## Zea mays LOC100384492 Tr-type G domain-containing protein

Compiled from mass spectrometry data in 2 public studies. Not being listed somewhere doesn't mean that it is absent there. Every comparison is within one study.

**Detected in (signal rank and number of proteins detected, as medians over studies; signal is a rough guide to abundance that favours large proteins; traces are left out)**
  leaf | rank 600 of 1500 (1 study)
  root | rank 970 of 3100 (2 studies, 340 to 1600)

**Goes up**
  PEG osmotic stress vs control in tolerant line — leaves of popcorn maize seedlings of the osmotic-tolerant inbred line 1824-2 — 1.6x (n=3)